**yqhS – 3-dehydroquinate dehydratase, Bacillus subtilis [P54517]**

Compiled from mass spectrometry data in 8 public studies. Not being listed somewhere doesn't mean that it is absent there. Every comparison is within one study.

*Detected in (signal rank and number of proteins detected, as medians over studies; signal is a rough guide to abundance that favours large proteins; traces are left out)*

- pellicle biofilm	no. 960 of 2500 (1 study)
- cultured cells	no. 820 of 1600 (4 studies, 750 to 860)
- spores	no. 910 of 1300 (1 study)
- spores and germinating cells	no. 980 of 1500 (1 study)

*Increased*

- 3% ethanol (60 min) vs untreated [Bacillus subtilis PY79 wild-type cells]: 4× (n=3)
- 3% ethanol (60 min) vs untreated, in stressosome deletion strain [Bacillus subtilis PY79 cells with clean deletion of rsbRA-rsbS and all other stressosome components]: 3.7× (n=3)
- 3% ethanol (60 min) vs untreated, in rsbRA/rsbS stop-codon strain [Bacillus subtilis PY79 cells with stop codons in rsbRA and rsbS and deletion of other stressosome components]: 2.2× (n=3)
- ymcA deletion vs wild type, before heat shock [Bacillus subtilis cultures grown in LB medium at 37 °C]: quantified only in ymcA 0 min (n=3)
- transition phase vs late exponential phase, ymcA deletion [Bacillus subtilis 168 cells grown in LB]: 2× (n=4)
- transition phase vs late exponential phase, (p)ppGpp0 mutant [Bacillus subtilis 168 cells grown in LB]: 2.5× (n=4)
- transition phase vs late exponential phase, (p)ppGpp0 ymcA double mutant [Bacillus subtilis 168 cells grown in LB]: 1.7× (n=4)